Aggregate-fraction proteins in mouse B16F10 melanoma cells after OSGEP knockdown versus control shRNA

OSGEP is the catalytic subunit of the KEOPS complex, which installs N6-threonylcarbamoyladenosine (t6A) at position 37 of tRNAs that read ANN codons. Loss of t6A impairs decoding and is reported to cause protein aggregation, stress granules and a RIG-I-driven interferon response. Mouse B16F10 melanoma cells carrying an OSGEP shRNA were compared with cells carrying a control shRNA. In both, a detergent-insoluble, aggregate-enriched pellet was isolated after removing the soluble cytoplasm.

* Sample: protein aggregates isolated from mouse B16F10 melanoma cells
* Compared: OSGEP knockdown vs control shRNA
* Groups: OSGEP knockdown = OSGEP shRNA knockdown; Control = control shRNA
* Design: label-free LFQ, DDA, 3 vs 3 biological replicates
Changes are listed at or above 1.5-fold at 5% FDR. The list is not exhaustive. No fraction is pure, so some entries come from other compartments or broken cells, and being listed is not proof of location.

Of 1191 proteins compared, 1 was higher and none lower in “OSGEP knockdown” than in “Control”.

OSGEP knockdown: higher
Symbol,Protein,Fold,Same direction in,q
Set,Protein SET,21x,3/3,0.009

SET, a nuclear histone chaperone and inhibitor of protein phosphatase 2A, stands out. It is much more abundant in the insoluble fraction of OSGEP-depleted cells. Levels in this pellet reflect a protein's insolubility as well as its cellular amount, so a rise here need not mean the protein is made in greater quantity.